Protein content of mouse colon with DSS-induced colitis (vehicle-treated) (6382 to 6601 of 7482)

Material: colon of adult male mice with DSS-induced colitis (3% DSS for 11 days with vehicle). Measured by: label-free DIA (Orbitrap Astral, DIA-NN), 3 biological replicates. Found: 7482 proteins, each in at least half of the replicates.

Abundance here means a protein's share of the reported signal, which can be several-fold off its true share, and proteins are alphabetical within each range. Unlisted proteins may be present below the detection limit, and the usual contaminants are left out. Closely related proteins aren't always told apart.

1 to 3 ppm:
• 5031439G07Rik
• A4gnt
• Aars2
• Adck1
• AI182371
• Akt3
• Alpi
• Ankh
• Arhgap4
• Arhgap42
• Arhgap6
• Arhgef38
• Arl15
• Arl2bp
• Armcx3
• Arxes1/Arxes2
• Atp2b2
• Avil
• B3gnt6
• Bche
• Bltp3b
• Braf
• Ccdc85c
• Cda
• Cdc42ep5
• Cdk19
• Cers4
• Ces1e
• Chd1
• Clcn7
• Cldn2
• Clmp
• Clstn1
• Cnnm3
• Coq10a
• Cpeb2
• Cpeb4
• Crybg3
• Cuedc1
• Cyb5r4
• Cyp2j6
• Cyp4v2
• Ddhd1
• Dennd2d
• Dip2a
• Dnajc21
• Dph1
• Dph5
• Dpyd
• Dtnbp1
• Dyrk1a
• Ehbp1
• Eif2ak4
• Elp5
• Entpd3
• Epsti1
• Esf1
• Fam118b
• Fgd3
• Fhip1b
• Fmod
• Foxo3
• Foxp1
• Galc
• Gas6
• Gba2
• Gdap2
• Ggt1
• Ggt6
• Gigyf1
• Gins2
• Gmeb2
• Gnaz
• Gnpat
• Gnptg
• Gpam
• Gpat4
• Grap2
• Gstm7
• Gtf2h4
• Haus7
• Hemk2
• Hirip3
• Hltf
• Hpd
• Ighv14-2
• Igkv8-19
• Il4i1
• Irf2
• Irf4
• Itfg2
• Jakmip1
• Kank3
• Kbtbd2
• Kif11
• Kifap3
• Kifc1
• Klhl9
• Kri1
• Lacc1
• Lats1
• Lck
• Lgr4
• Lifr
• Lipt1
• Loxl2
• Lpo
• Maged1
• Map3k4
• Map3k5
• Mbnl2
• Mboat7
• Med11
• Med14
• Med8
• Mideas
• Mlph
• Mlx
• Naa30
• Nabp2
• Nbeal1
• Nfrkb
• Nmd3
• Nsd3
• Nsmce3
• Nsun6
• Nudt8
• Orai1
• Osbpl10
• Otulinl
• Pan2
• Pank3
• Papln
• Parp2
• Pcbp3
• Pcmtd2
• Phf6
• Phyhd1
• Piezo1
• Pign
• Pja1
• Plpp6
• Plscr4
• Pltp
• Pold4
• Polr3b
• Pop4
• Prex1
• Prkrip1
• Ptpn18
• Pus7l
• Q9CYI0, Protein Njmu-R1
• Rab44
• Rasa2
• Rbks
• Rbm19
• Rbm38
• Rbms2
• Rcsd1
• Recql
• Reg4
• Rem1
• Rex1bd
• Rint1
• Rnf123
• Rnf141
• Rnf170
• Rpap1
• Rpp38
• Rps4l
• Sbf2
• Sdad1
• Senp3
• Senp7
• Serinc3
• Setd1a
• Sgsh
• Sh3bgr
• Sharpin
• Sike1
• Slc25a46
• Slc30a9
• Slc6a9
• Slc9a8
• Smcr8
• Smg6
• Snx13
• Steep1
• Suds3
• Tab2
• Taf5
• Tatdn1
• Tbp
• Tcea3
• Tcf7l2
• Telo2
• Tent5a
• Tex2
• Tfe3
• Them6
• Tlr9
• Tmem106a
• Tmem176a
• Tmem236
• Tpcn1
• Ttc7a
• Tut4
• Txndc15
• Tyw5
• Uqcc1
• Uqcc2
• Wdr89
• Wipf2
• Xpnpep3
• Xxylt1
• Xylt2
• Zcchc9
• Zhx2
• Zmiz1
• Znf592